Os02g0736500, Nicastrin, Oryza sativa

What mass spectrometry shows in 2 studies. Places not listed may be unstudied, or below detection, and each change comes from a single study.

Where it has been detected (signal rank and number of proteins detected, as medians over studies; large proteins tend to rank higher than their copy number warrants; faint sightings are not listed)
  seed [rank 3200 of 6000 (1 study)]
  leaf [rank 3700 of 7700 (2 studies, 2300 to 5100)]

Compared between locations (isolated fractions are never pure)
  seed vs leaf — Oryza sativa — 1.7-fold higher (n=3)